CG33138 (1,4-alpha-glucan branching enzyme), Drosophila melanogaster

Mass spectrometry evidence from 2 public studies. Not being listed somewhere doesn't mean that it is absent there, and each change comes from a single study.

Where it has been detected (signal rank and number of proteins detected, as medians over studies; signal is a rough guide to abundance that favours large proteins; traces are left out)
  whole body  no. 410 of 3100 (1 study)
  female reproductive tract  no. 550 of 1700 (1 study)
  male accessory gland  no. 880 of 1500 (1 study)